**Homo sapiens KDM2B, Lysine-specific demethylase 2B**

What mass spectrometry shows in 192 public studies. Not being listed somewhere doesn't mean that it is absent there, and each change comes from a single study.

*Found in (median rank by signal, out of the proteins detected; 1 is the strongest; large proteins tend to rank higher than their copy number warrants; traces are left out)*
RC-K8 cells	#1200 of 7800 (1 study)
D283 Med cells	#2000 of 9600 (1 study)
skeletal muscle fibers	#1200 of 3200 (1 study)
embryoid bodies	#2000 of 7200 (1 study)
adrenal gland	#2000 of 6300 (1 study)
T2 cells	#1800 of 4700 (1 study)
MEG-01 cells	#2200 of 7400 (1 study)
T-ALL cells	#2500 of 7500 (1 study)
blastocyst	#2200 of 5800 (1 study)
trophectoderm-like cells	#2900 of 8600 (1 study)
NALM-6 cells	#3200 of 8100 (1 study)
iPSC-derived neurons	#3200 of 8100 (3 studies, 610 to 5600)
SEM cells	#3300 of 8100 (1 study)
iPSC-derived cardiomyocytes	#3400 of 8600 (2 studies, 3400 to 3500)
hCMEC/D3 cells	#2200 of 3200 (1 study)
NCI-H660 cells	#3800 of 9500 (1 study)
induced pluripotent stem cells	#3500 of 7800 (12 studies, middle half 2500 to 3900)
TEX cells	#3200 of 6800 (1 study)
medulloblastoma	#3600 of 8200 (1 study)
medulloblastoma tumor	#3600 of 8300 (1 study)
K029A cells	#3300 of 6600 (1 study)
T-REx-293 cells	#3900 of 8900 (1 study)
RKO cells	#3500 of 7000 (3 studies, 3400 to 4400)
KCNR cells	#3900 of 8700 (1 study)
embryonic stem cells	#3600 of 7200 (5 studies, 2500 to 4400)
AML cells	#3200 of 5700 (1 study)
KBM-7 cells	#3800 of 7500 (1 study)
KM12 cells	#3600 of 6700 (1 study)
NCI-H1568 cells	#3700 of 7200 (1 study)
iPSC-derived neuronal cells	#3900 of 7600 (1 study)
MOLT-4 cells	#3500 of 6100 (1 study)
foreskin fibroblasts	#3800 of 7200 (1 study)
K562 cells	#3900 of 7500 (10 studies, middle half 3400 to 4300)
stem cell-derived cerebral organoids	#3400 of 5600 (1 study)
A375 cells	#4200 of 8500 (2 studies, 2900 to 5500)
CD4+ T cells	#4000 of 7700 (2 studies, 3300 to 4800)
brain	#3700 of 6300 (1 study)
mesenchymal stem cells	#3700 of 6300 (1 study)
HaCaT cells	#4300 of 8100 (2 studies, 4100 to 4400)
OCI-Ly1 cells	#4200 of 7900 (1 study)
MAST109 cells	#4400 of 8700 (1 study)
HAP1 cells	#4100 of 7200 (8 studies, middle half 3700 to 4200)
NCI-H929 cells	#4500 of 8500 (1 study)
BT-474 cells	#4400 of 8000 (2 studies, 3000 to 5900)
JJN-3 cells	#4500 of 8400 (1 study)
LNCaP cells	#4300 of 7600 (2 studies, 3600 to 5000)
SH-SY5Y cells	#4800 of 9400 (5 studies, 4600 to 6100)
KYSE-270 cells	#4500 of 8300 (1 study)
pluripotent stem cells	#3800 of 5600 (1 study)
HEK293T cells	#4300 of 7500 (10 studies, middle half 4000 to 5100)
HaCaT cells (Homo sapiens with Human alphaherpesvirus 1)	#4100 of 6600 (1 study)
germinal vesicle oocytes	#3900 of 6000 (1 study)
SUM159PT cells	#4100 of 6400 (1 study)
Flp-In T-REx 293 cells	#4600 of 8300 (1 study)
SKOV3-IP1 cells	#4000 of 6300 (1 study)
HEK293 cells	#4500 of 7700 (15 studies, middle half 4200 to 4900)
LPS141 cells	#4200 of 6600 (1 study)
U2OS cells	#4700 of 8200 (2 studies, 3800 to 5600)
A549 cells (Homo sapiens with Influenza A virus)	#4800 of 8600 (1 study)
Merkel cell carcinoma xenograft tumor (Homo sapiens with Mus musculus)	#5400 of 11000 (1 study)
A549 cells	#4700 of 7900 (3 studies, 3800 to 6400)
Mast97 cells	#4900 of 8700 (1 study)
Jurkat cells	#4600 of 7600 (6 studies, 2400 to 5700)
iPSC-derived neural cells	#4900 of 8300 (1 study)
HEK293 Flp-In cells	#5000 of 8400 (1 study)
iPSC-derived retinal pigment epithelium	#4700 of 7600 (1 study)
neural stem cells	#5000 of 8400 (2 studies, 4400 to 5600)
Flp-In 293 cells	#4800 of 7700 (1 study)
H460 cells	#4400 of 6500 (1 study)
HT-1080 cells	#5100 of 8500 (2 studies, 4800 to 5300)
THP-1 macrophages (Homo sapiens with Vaccinia virus)	#4700 of 7200 (1 study)
THP-1 macrophages	#4700 of 7100 (1 study)
BT-20 cells	#5000 of 8100 (1 study)
MCF7 cells	#4900 of 7800 (5 studies, 4200 to 5700)
PC-3 cells	#5200 of 8300 (2 studies, 5000 to 5400)
PSN1 cells	#5400 of 8900 (1 study)
22Rv1 cells	#4900 of 7300 (1 study)
HepG2 cells	#5400 of 8900 (2 studies, 5400 to 5500)
SK-MEL-28 cells	#6100 of 11000 (1 study)
VCaP cells	#4900 of 7100 (1 study)
MM.1S cells	#5300 of 8300 (1 study)
LP-1 cells	#5300 of 8100 (1 study)
MV4-11 cells	#5100 of 7400 (3 studies, 3300 to 5600)
melanoma cells	#5100 of 7400 (1 study)
LS180 cells	#6200 of 11000 (1 study)
OPM-2 cells	#5400 of 8100 (1 study)
MDA-MB-468 cells	#6300 of 11000 (1 study)
HCT116 cells	#5800 of 9000 (3 studies, 4000 to 6400)
SU.86.86 cells	#5500 of 7900 (1 study)
1321N1 cells	#6500 of 11000 (1 study)
MDA-MB-231 cells	#6000 of 9400 (1 study)
PANC-1 cells	#5800 of 8600 (1 study)
Huh7 cells	#6400 of 10000 (2 studies, 5800 to 6900)
prostate cancer cells	#6200 of 9600 (1 study)
colorectal tumor	#6700 of 10000 (1 study)

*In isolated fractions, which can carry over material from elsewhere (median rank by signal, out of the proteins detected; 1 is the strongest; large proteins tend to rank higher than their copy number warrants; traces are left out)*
HEK293 cells, chromatin	#860 of 4500 (1 study)
HEK293F cells, nucleus	#1200 of 5100 (1 study)

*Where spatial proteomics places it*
high-density nucleosol, including ribosome	HCC827 cells, MCF7 cells, NCI-H322 cells, U251 cells
nucleus	NCI-H1975 cells, HEK293 cells

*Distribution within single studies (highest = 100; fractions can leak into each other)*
induced pluripotent stem cells 100, embryoid bodies 64, foreskin fibroblasts 29
induced pluripotent stem cells 100, RKO cells 32, HT-29 cells 20
embryonic stem cells 100, embryoid bodies 67, foreskin fibroblasts 52
CCRF-HSB-2 cells 100, RPMI-8402 cells 90, COG-LL-394h cells 83, P12-ICHIKAWA cells 83, down to COG-LL-356h cells 47
induced pluripotent stem cells 100, HUVEC 25, iPSC-derived endothelial cells 10
fractions of neural stem cells: nucleus 100, whole 24, cytosol 19

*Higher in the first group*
heat shock vs control, in crude chromatin fraction of human HEK293 cells: 1.9x (n=3)
cPDS vs untreated, in human HEK293T cells: 1.5x (n=5)
NDUFAF1 knockout vs wild type, in human HEK293T cells: 1.9x (n=3)
pro-fibrotic conditions (no bFGF, higher seeding density) vs control (bFGF), in decellularized extracellular matrix deposited by iPSC-derived cardiac fibroblasts: 2.8x (n=3)
day 10 of neuronal differentiation vs undifferentiated iPSCs, in human KOLF2.1J iPSCs differentiated into neurons in culture: 7.9x (n=5)
day 14 of neuronal differentiation vs undifferentiated iPSCs, in human KOLF2.1J iPSCs differentiated into neurons in culture: 6.4x (n=5)
day 21 of neuronal differentiation vs undifferentiated iPSCs, in human KOLF2.1J iPSCs differentiated into neurons in culture: 4.1x (n=5)
day 28 of neuronal differentiation vs undifferentiated iPSCs, in human KOLF2.1J iPSCs differentiated into neurons in culture: 3.3x (n=5)
day 5 vs day 3 of doxycycline-induced NGN3 differentiation, in human NGN3-inducible iPSC-derived neurons (NGN3m line) differentiated in culture: 1.6x (n=3)
large cell neuroendocrine carcinoma vs adenocarcinoma, in early-stage non-small cell lung cancer tumours: 1.6x (n=10)

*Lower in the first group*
BRAF-inhibitor-resistant A375R vs parental A375, both DMSO-treated, in BRAF-inhibitor-resistant human A375R melanoma cells selected with PLX4032 vs human A375 melanoma cells: quantified only in A375 DMSO (n=4)
EBV infection (2 days) vs uninfected, in primary B cells isolated from human peripheral blood and cultured: 1.7x (n=3)
EBV infection (4 days) vs uninfected, in primary B cells isolated from human peripheral blood and cultured: 1.8x (n=3)
EBV infection (7 days) vs uninfected, in primary B cells isolated from human peripheral blood and cultured: 1.9x (n=3)
EBV infection (14 days) vs uninfected, in primary B cells isolated from human peripheral blood and cultured: 2.1x (n=3)
EBV infection (28 days) vs uninfected, in primary B cells isolated from human peripheral blood and cultured: 2x (n=3)
embryoid bodies vs iPSCs, in embryoid bodies differentiated from human hi12 iPSCs vs human hi12 induced pluripotent stem cells: 1.4x (n=3)
embryoid body differentiation vs undifferentiated stem cells, in embryoid bodies differentiated from human HS980 embryonic stem cells vs human HS980 embryonic stem cells: 1.5x (n=3)
auxin-induced UPF1 depletion (24 h) vs DMSO, in human HCT116 cells with auxin-inducible degron-tagged UPF1: 2.1x (n=4)
cysteine-free medium vs complete medium (24 h), in human HEK293T cells: 2.3x (n=4)
MG132 vs DMSO in cysteine-free medium, in human HEK293T cells: 1.9x (n=4)
PHD2 and GSTP1 double knockout vs control, in human HT29 colorectal cancer cells: 1.5x (n=3)
replicative senescent vs proliferative, in NP-40-insoluble fraction of human IMR90 lung fibroblasts: 1.8x (n=4)
replicative senescent vs proliferative, both ATP-supplemented, in NP-40-insoluble fraction of human IMR90 lung fibroblasts: 1.6x (n=4)
Inflachromene (5 days) vs untreated, in proliferative early-passage human IMR90 lung fibroblasts: 2.8x (n=3)
serum starvation (0.01% FBS, 1 day) vs complete medium, in proliferative early-passage human IMR90 lung fibroblasts: 1.5x (n=3)
replicative senescence vs proliferative cells, in human IMR90 lung fibroblasts: 1.9x (n=4)
induced hepatocytes vs iPSCs, both control, in induced hepatocytes differentiated from human iPSCs in culture vs human induced pluripotent stem cells: 7.5x (n=5)
Ngn2-induced neurons (18 days) vs hiPSCs, in human hiPSC-derived Ngn2-induced neurons vs human hiPSCs: 5.2x (n=2)
day 1 vs day 0 of neuronal differentiation, in H9 human embryonic stem cells differentiating into induced neurons by NGN2 induction: 2.5x (n=2)
day 2 vs day 0 of neuronal differentiation, in H9 human embryonic stem cells differentiating into induced neurons by NGN2 induction: 3.6x (n=2)
day 4 vs day 0 of neuronal differentiation, in H9 human embryonic stem cells differentiating into induced neurons by NGN2 induction: 3.4x (n=2)
day 6 vs day 0 of neuronal differentiation, in H9 human embryonic stem cells differentiating into induced neurons by NGN2 induction: 3.5x (n=2); this study has 3 more such comparisons
day 7 of neuronal induction vs undifferentiated iPSCs, in human iPSC-derived cells carrying doxycycline-inducible NGN2, cultured feeder-free: 3.1x (n=3)
day 14 of neuronal induction vs undifferentiated iPSCs, in human iPSC-derived cells carrying doxycycline-inducible NGN2, cultured feeder-free: 2.4x (n=3)
day 60 vs day 5 of maturation, cTnC D65A mutant, in human iPSC-derived cardiomyocytes: quantified only in D65A day 5 (n=3)
iPSC-derived endothelial cells (day 21) vs undifferentiated iPSCs, in human iPSC-derived endothelial cells vs human induced pluripotent stem cells: 9.5x (n=3)
day 17 of differentiation vs day 0, in human induced pluripotent stem cells differentiated into keratinocytes in culture: 2.9x (n=5)
day 1 vs day 0 of doxycycline-induced NGN3 differentiation, in human NGN3-inducible iPSC-derived neurons (NGN3m line) differentiated in culture: 2.6x (n=3)
day 3 vs day 0 of doxycycline-induced NGN3 differentiation, in human NGN3-inducible iPSC-derived neurons (NGN3m line) differentiated in culture: 3x (n=3)
day 5 vs day 0 of doxycycline-induced NGN3 differentiation, in human NGN3-inducible iPSC-derived neurons (NGN3m line) differentiated in culture: 1.7x (n=3)
day 11 of differentiation vs day 0 iPSCs, in human Ff-I01 iPSCs differentiated into hepatocyte-like cells in 2D culture: 1.8x (n=3)
day 13 of differentiation vs day 0 iPSCs, in human Ff-I01 iPSCs differentiated into hepatocyte-like cells in 2D culture: 2.7x (n=3)
day 17 of differentiation vs day 0 iPSCs, in human Ff-I01 iPSCs differentiated into hepatocyte-like cells in 2D culture: 3.5x (n=2)
day 21 of differentiation vs day 0 iPSCs, in human Ff-I01 iPSCs differentiated into hepatocyte-like cells in 2D culture: 5x (n=3)
imatinib-resistant ImR vs parental K562, both drug-free, in human K562 chronic myeloid leukemia cells and their imatinib-resistant derivative ImR: 1.4x (n=4)
palbociclib (7 days) vs DMSO, in serum-containing medium, in human MDA-MB-231 breast cancer cells: 1.6x (n=2)
palbociclib (7 days) vs DMSO, serum-free medium for the last 24 h, in human MDA-MB-231 breast cancer cells: 1.6x (n=3)
sotorasib (5 days) vs DMSO, in human pancreatic ductal adenocarcinoma cells: 1.9x (n=3)
differentiation for 10 days vs undifferentiated, wild type, in human SH-SY5Y neuroblastoma cells: 1.6x (n=3)
500 nM decitabine vs untreated, in human SKOV3-IP1 ovarian cancer cells: 2.2x (n=3)
2% DMSO vs N2B27 medium without DMSO, in human naive pluripotent stem cells differentiated in 2D culture toward trophectoderm: 1.8x
TA shRNA knockdown vs no knockdown, both with doxycycline for 9 days, in human WaGa Merkel cell carcinoma cells: quantified only in control (n=3)

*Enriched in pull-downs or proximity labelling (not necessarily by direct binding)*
RING1B pull-down vs IgG control, cycling cells, in anti-RING1B pull-downs from human fibroblasts vs anti-IgG pull-downs from human fibroblasts: quantified only in Cycling RING1B (n=3)
RING1B pull-down vs IgG control, quiescent cells, in anti-RING1B pull-downs from human fibroblasts vs anti-IgG pull-downs from human fibroblasts: quantified only in Quiescent RING1B (n=3)
BirA*-GR pull-down vs BirA* alone, both with dexamethasone, in BioID streptavidin pull-downs of BirA*-GR from human Flp-In T-REx 293 cells vs streptavidin pull-downs of BirA* control from human Flp-In T-REx 293 cells: 20x (n=2)
PIH1D1 BioID vs EGFP BioID, with FBS, in streptavidin pull-downs of BioID-labelled proteins from human Flp-In T-REx 293 cells: quantified only in PIH1D1 FBS (n=3)
UXT BioID vs EGFP BioID, with FBS, in streptavidin pull-downs of BioID-labelled proteins from human Flp-In T-REx 293 cells: quantified only in UXT FBS (n=3)
L444P GCase pull-down vs empty vector control, in anti-FLAG pull-downs from human Flp-In T-REx HEK293 cells inducibly expressing V5-FLAG-tagged GCase or empty vector: 3.3x (n=2)
EHMT2-BirA*Flag pull-down vs BirA*Flag alone, in streptavidin pull-downs from human HEK293 cells: quantified only in EHMT2 BioID (n=3)
BirA*-LSD1 pull-down vs BirA*-NLS, in streptavidin pull-downs from human HEK293T cells transiently expressing BirA* fusion proteins: 2.9x (n=3)
HDAC1-BirA* pull-down vs BirA*-NLS, in streptavidin pull-downs from human HEK293T cells transiently expressing BirA* fusion proteins: 2.3x (n=3)
BirA*-CoREST1 pull-down vs BirA*-NLS, in streptavidin pull-downs from human HEK293T cells transiently expressing BirA* fusion proteins: 3.9x (n=3)
BirA*-PHF21A pull-down vs BirA*-NLS, in streptavidin pull-downs from human HEK293T cells transiently expressing BirA* fusion proteins: 4.8x (n=3)
N-terminal BirA-PAX3-FOXO1 proximity labelling vs BirA alone, in streptavidin pull-downs of biotinylated proteins from human HEK293T cells: 34x (n=4)
C-terminal BirA-PAX3-FOXO1 proximity labelling vs BirA alone, in streptavidin pull-downs of biotinylated proteins from human HEK293T cells: 57x (n=4)
organic solvent extraction followed by Ti4+-IMAC capture vs total cell lysate, in human 293T cells: quantified only in Ti4+-IMAC capture (n=3)
nucleosome pull-down vs empty beads, in streptavidin-bead pull-downs from human HEK293T cell lysate: quantified only in nucleosome (n=3)
MAFG miniTurbo pull-down (DMSO) vs NLS-miniTurbo control, in streptavidin pull-downs of biotinylated proteins from human HEK293T cells expressing miniTurbo fusions: quantified only in MAFG DMSO (n=2)
ZNF746 miniTurbo pull-down (DMSO) vs NLS-miniTurbo control, in streptavidin pull-downs of biotinylated proteins from human HEK293T cells expressing miniTurbo fusions: 38x (n=3)
double-stranded DNA oligomer 033 pull-down vs beads only, in lysates of interferon-treated, differentiated HBV-replicating HepG2H1.3 cells, pulled down with streptavidin beads: quantified only in dsDNA 033 (n=4)
GFP-USP7 pull-down vs GFP alone, in anti-GFP pull-downs from human K562 cells: 410x (n=3)
C/EBPα p42-BirA vs BirA alone, in neutravidin pull-downs of biotinylated proteins from human NB4 cells expressing BirA ligase: 6.7x (n=8)
C/EBPα p30-BirA vs BirA alone, in neutravidin pull-downs of biotinylated proteins from human NB4 cells expressing BirA ligase: 5.6x (n=4)
anti-BCOR pull-down vs rabbit IgG, DMSO-treated cells, in RIME pull-downs from human OCI-Ly7 lymphoma cells: quantified only in BCOR DMSO (n=4)
BCOR pull-down vs IgG control, in anti-BCOR and control IgG immunoprecipitates from low-passage human retinoblastoma cell lines: quantified only in BCOR pulldown (n=3)
TurboID-TRIM52 pull-down vs TurboID-EGFP pull-down, both with epoxomicin, in streptavidin pull-downs of biotinylated proteins from human RKO cells expressing TurboID-TRIM52 vs streptavidin pull-downs of biotinylated proteins from human RKO cells expressing TurboID-EGFP: 4.1x (n=3)
Flag-Tet2CD pull-down vs empty vector pull-down, in anti-FLAG pull-downs from human SW620 colon cancer cells: quantified only in SW620 Tet2CD (n=3, technical repeats)
NS5 BioID vs negative control, in BioID proximity-labelled proteins from human T-REx HEK293 cells: 4.5x (n=4)
anti-SUMO2/3 IP vs control IgG IP, in wild-type cells, in immunoprecipitates from human U2OS cells: quantified only in WT SUMO2/3 IP (n=3)
anti-SUMO2/3 IP vs control IgG IP, in SENP3 knockout cells, in immunoprecipitates from human U2OS cells: quantified only in KO SUMO2/3 IP (n=3)

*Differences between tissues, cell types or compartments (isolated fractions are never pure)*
nucleus vs cytosol, resting cells, in Homo sapiens CD4+ T cells: 4.3x higher (n=3)
fibroblasts vs iPSCs, in Homo sapiens: 3x lower (n=3)
foreskin fibroblasts vs HS980 embryonic stem cells, in Homo sapiens: 1.9x lower (n=3)
nuclear vs cytoplasmic fraction, mock-infected, in Homo sapiens foreskin fibroblasts: quantified only in Nucleus mock (n=3)
nuclear fraction vs cytoplasmic fraction, in Homo sapiens HEK293F cells: quantified only in nucleus input (n=4)
microsomes vs cell lysate, in human HEK293T cells expressing cleavable epitope-tagged REEP5: 1.4x lower (n=3)
HT-29 cells vs iPSCs, in Homo sapiens: 5x lower (n=3)
HUVECs vs iPSCs, in Homo sapiens: 3.8x lower (n=3)
nucleus vs whole cell input, in human neural stem cells: 3.5x higher (n=4)
nucleus vs cytosol, in human neural stem cells: 4.9x higher (n=4)
RKO cells vs iPSCs, in Homo sapiens: 3.1x lower (n=3)

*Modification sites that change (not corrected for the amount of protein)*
S1031 phosphorylation (Q8NHM5): LB-100 (4 µM, 12 h) vs untreated, in human SW-480 colorectal adenocarcinoma cells: 1.6x lower (n=4)
S445 phosphorylation (Q8NHM5): cisplatin for 24 h vs untreated, V5-CT45 cells, in human OVCAR5 ovarian cancer cells: 2.3x higher (n=4)
S445 phosphorylation (Q8NHM5): SCF (8 min) vs untreated, in human skin-derived mast cells cultured from skin: quantified only in SCF 8 min (n=3)
S445 phosphorylation (Q8NHM5): SCF (8 min) vs untreated, in human skin-derived mast cells cultured from foreskin tissue: quantified only in SCF 8 min (n=3)
S445 phosphorylation (Q8NHM5): LB-100 (4 µM, 12 h) vs untreated, in human SW-480 colorectal adenocarcinoma cells: 1.7x lower (n=4)
S474 phosphorylation (Q8NHM5): RICTOR shRNA vs scrambled shRNA, both not irradiated, in human ACHN kidney cancer cells with RICTOR shRNA vs human ACHN kidney cancer cells with scrambled shRNA: 3.6x lower (n=4)
S474 phosphorylation (Q8NHM5): USP7 inhibitor (2 h) vs untreated, in human retinal pigment epithelial cells: 1.3x lower (n=3)
S474 phosphorylation (Q8NHM5): USP7 inhibitor (4 h) vs untreated, in human retinal pigment epithelial cells: 1.4x lower (n=2)
S474 phosphorylation (Q8NHM5): okadaic acid vs untreated, in human retinal pigment epithelial cells: 1.8x lower (n=3)
S474 phosphorylation (Q8NHM5): kinase-dead DYRK1A(K188R)-SFB vs wild-type DYRK1A-SFB overexpression, in human RPE-1 retinal pigment epithelial cells: 1.3x lower (n=4)
S474 phosphorylation (Q8NHM5): 8 days vs 0 min of differentiation, in human pluripotent stem cells differentiating into cerebral organoids: 1.4x lower (n=4)
S474 and/or S477 phosphorylation (Q8NHM5): cisplatin for 24 h vs untreated, V5 control cells, in human OVCAR5 ovarian cancer cells: 3.5x higher (n=4)
S474 and/or S477 phosphorylation (Q8NHM5): cisplatin for 24 h vs untreated, V5-CT45 cells, in human OVCAR5 ovarian cancer cells: 5x higher (n=4)
S477 phosphorylation (Q8NHM5): copanlisib (24 h) vs vehicle control (24 h), in human pancreatic ductal adenocarcinoma cells: 1.7x higher (n=3)
S480 phosphorylation (Q8NHM5): cisplatin for 24 h vs untreated, V5-CT45 cells, in human OVCAR5 ovarian cancer cells: 4.5x higher (n=4)
S483 phosphorylation (Q8NHM5): copanlisib plus subasumstat (24 h) vs vehicle control (24 h), in human pancreatic ductal adenocarcinoma cells: 2.1x higher (n=3)
S483 phosphorylation (Q8NHM5): 4 days vs 0 min of differentiation, in human pluripotent stem cells differentiating into cerebral organoids: 1.8x higher (n=4)
S497 phosphorylation (Q8NHM5): cisplatin for 24 h vs untreated, V5-CT45 cells, in human OVCAR5 ovarian cancer cells: 3.6x higher (n=4)
S497 phosphorylation (Q8NHM5): LB-100 (4 µM, 12 h) vs untreated, in human SW-480 colorectal adenocarcinoma cells: quantified only in untreated (n=4)
S57 phosphorylation (Q8NHM5): MRTX1257 (24 h) vs DMSO, in human MIA PaCa-2 pancreatic cancer cells: 1.4x higher (n=4)
S57 phosphorylation (Q8NHM5): copanlisib plus subasumstat (24 h) vs vehicle control (24 h), in human pancreatic ductal adenocarcinoma cells: 1.7x higher (n=3)
S768 phosphorylation (Q8NHM5): HBSS starvation (1 h) vs fed DMEM, in human A549 cells: 2.4x lower (n=6)
S768 phosphorylation (Q8NHM5): rapamycin vs DMSO, both with anti-IgM, in human BL-2 Burkitt lymphoma cells: 3.1x lower (n=2)
S768 phosphorylation (Q8NHM5): MRTX1257 (24 h) vs DMSO, in human NCI-H358 lung cancer cells: 3x lower (n=4)
S768 phosphorylation (Q8NHM5): vvDD-IL2 vaccinia virus infection vs mock, in human PANC-1 pancreatic carcinoma cells: 1.6x higher (n=4)
S778 phosphorylation (Q8NHM5): 8 days vs 0 min of differentiation, in human pluripotent stem cells differentiating into cerebral organoids: 1.6x lower (n=4)
S795 phosphorylation (Q8NHM5): 30 min anti-IgM stimulation vs unstimulated, both with DMSO solvent, in human BL-2 Burkitt lymphoma cells: 1.5x higher (n=2)
S795 phosphorylation (Q8NHM5): vvDD-IL2 vaccinia virus infection vs mock, in human PANC-1 pancreatic carcinoma cells: 2.3x higher (n=4)
S795 phosphorylation (Q8NHM5): LB-100 (4 µM, 12 h) vs untreated, in human SW-480 colorectal adenocarcinoma cells: 5.8x higher (n=4)
S824 phosphorylation (Q8NHM5): 10% serum (10 min) vs untreated, in human DLD-1 cells: 7.6x lower (n=4)
S832 phosphorylation (Q8NHM5): 10% serum (10 min) vs untreated, in human BT-474 cells: 4.6x higher (n=4)
S832 phosphorylation (Q8NHM5): 10% serum (10 min) vs untreated, in human ML-1 cells: 3.8x higher (n=4)
S914 phosphorylation (Q8NHM5): cisplatin for 24 h vs untreated, V5 control cells, in human OVCAR5 ovarian cancer cells: 2x higher (n=4)
S914 phosphorylation (Q8NHM5): LB-100 (4 µM, 12 h) vs untreated, in human SW-480 colorectal adenocarcinoma cells: 2.1x lower (n=4)
S951 phosphorylation (Q8NHM5): brigatinib (2.5 µM, 24 h) vs untreated, in human OVCAR-8 ovarian cancer cells: 2.4x lower (n=3)
S951 phosphorylation (Q8NHM5): vvDD-IL2 vaccinia virus infection vs mock, in human PANC-1 pancreatic carcinoma cells: 1.6x higher (n=4)
S975 and/or S979 phosphorylation (Q8NHM5): cisplatin for 24 h vs untreated, V5-CT45 cells, in human OVCAR5 ovarian cancer cells: quantified only in CT45 cisplatin 24h (n=4)
S979 phosphorylation (Q8NHM5): 8 days vs 0 min of differentiation, in human pluripotent stem cells differentiating into cerebral organoids: 1.5x lower (n=4)
T472 phosphorylation (Q8NHM5): DYRK1A(WT)-SFB overexpression vs parental, in human RPE-1 retinal pigment epithelial cells: 1.3x higher (n=4)
T472 phosphorylation (Q8NHM5): kinase-dead DYRK1A(K188R)-SFB vs wild-type DYRK1A-SFB overexpression, in human RPE-1 retinal pigment epithelial cells: 1.6x lower (n=4)
T493 phosphorylation (Q8NHM5): cisplatin for 24 h vs untreated, V5 control cells, in human OVCAR5 ovarian cancer cells: 2.7x higher (n=4)
T493 phosphorylation (Q8NHM5): cisplatin for 24 h vs untreated, V5-CT45 cells, in human OVCAR5 ovarian cancer cells: 3.2x higher (n=4)
T493 phosphorylation (Q8NHM5): USP7 inhibitor (4 h) vs untreated, in human retinal pigment epithelial cells: 1.6x lower (n=2)
T493 phosphorylation (Q8NHM5): 4 days vs 0 min of differentiation, in human pluripotent stem cells differentiating into cerebral organoids: 2.2x higher (n=4)
T493 phosphorylation (Q8NHM5): 10 µM ALGERNON (72 h) vs untreated, in human U251 glioblastoma cells: 2x lower (n=4)
Y490 phosphorylation (Q8NHM5): 10% serum (10 min) vs untreated, in human BT-474 cells: 5x higher (n=4)